CAPZA2 F-actin-capping protein subunit alpha-2 in Bos taurus

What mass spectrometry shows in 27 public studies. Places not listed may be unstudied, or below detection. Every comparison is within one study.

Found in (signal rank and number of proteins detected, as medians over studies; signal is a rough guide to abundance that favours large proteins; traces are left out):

- soft palate epithelial cells (Bos taurus with Foot-and-mouth disease virus) [#140 of 2400 (1 study)]
- skeletal muscle [#130 of 940 (1 study)]
- submandibular gland [#300 of 3100 (1 study)]
- longissimus thoracis muscle [#210 of 600 (1 study)]
- liver [#300 of 720 (1 study)]
- cerebral cortex [#410 of 1200 (1 study)]
- blood serum [#240 of 400 (1 study)]
- milk somatic cells [#470 of 1500 (1 study)]
- arcuate nucleus [#890 of 4300 (1 study)]
- MDBK cells [#780 of 3100 (1 study)]
- MDBK cells (Bos taurus with Caprine alphaherpesvirus 1) [#790 of 3100 (1 study)]
- anterior pituitary [#900 of 3800 (1 study)]
- corpus luteum [#630 of 1700 (1 study)]
- vitreous humor [#570 of 1200 (1 study)]
- rumen epithelium [#910 of 3000 (1 study)]
- peripheral blood lymphocytes [#740 of 1900 (1 study)]
- endometrial epithelial cells [#790 of 1700 (1 study)]
- kidney [#1500 of 5200 (1 study)]
- granulosa cells [#1400 of 4100 (1 study)]
- testis [#1400 of 4400 (1 study)]
- blastocyst [#1000 of 2200 (2 studies, 970 to 1100)]
- embryo [#970 of 1700 (1 study)]
- myoblasts [#1700 of 4800 (1 study)]
- 8-12 cell embryo [#1100 of 1600 (1 study)]
- cumulus cells [#1400 of 2100 (1 study)]

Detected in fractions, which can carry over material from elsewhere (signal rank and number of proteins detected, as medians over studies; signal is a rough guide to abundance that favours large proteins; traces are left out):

- oviduct, decellularized extracellular matrix [#76 of 2500 (1 study)]
- endometrium, decellularized extracellular matrix [#110 of 1900 (1 study)]
- ovarian medulla, decellularized extracellular matrix [#120 of 2200 (1 study)]
- ovarian cortex, decellularized extracellular matrix [#120 of 1900 (1 study)]
- rod outer segments, membranes [#680 of 2900 (1 study)]
- heart, mitochondria [#770 of 3500 (1 study)]

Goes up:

- primary bovine myoblast lines derived from skeletal muscle and expanded in culture; conventional differentiation medium vs undifferentiated myoblasts in myoblast medium: 1.4× (n=2)

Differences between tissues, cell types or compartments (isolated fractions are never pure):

- Bos taurus decellularized extracellular matrix; endometrium vs oviduct: 1.6× lower (n=10)